# strap Serine-threonine kinase receptor-associated protein in Danio rerio

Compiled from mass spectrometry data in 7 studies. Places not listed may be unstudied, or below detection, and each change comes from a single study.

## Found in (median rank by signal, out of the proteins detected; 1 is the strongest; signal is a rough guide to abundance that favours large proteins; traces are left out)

  embryo: no. 780 of 3800 (1 study)
  larval trunk: no. 1600 of 5700 (1 study)
  ventricle: no. 1700 of 5000 (1 study)
  atrium: no. 2000 of 5300 (1 study)
  endothelial cells: no. 1200 of 2000 (1 study)
  eye: no. 1500 of 2700 (1 study)
  PAC2 cells: no. 2700 of 6400 (1 study)
  liver: no. 3400 of 5200 (1 study)